PDIA3 (Protein disulfide-isomerase) in Cavia porcellus [H0VBS1]

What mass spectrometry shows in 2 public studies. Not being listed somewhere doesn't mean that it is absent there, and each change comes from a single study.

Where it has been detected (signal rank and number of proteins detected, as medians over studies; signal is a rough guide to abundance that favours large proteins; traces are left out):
• sclera  no. 43 of 6100 (1 study)
• choroid  no. 50 of 6700 (1 study)
• retina  no. 86 of 6600 (1 study)
• cochlea  no. 77 of 1300 (1 study)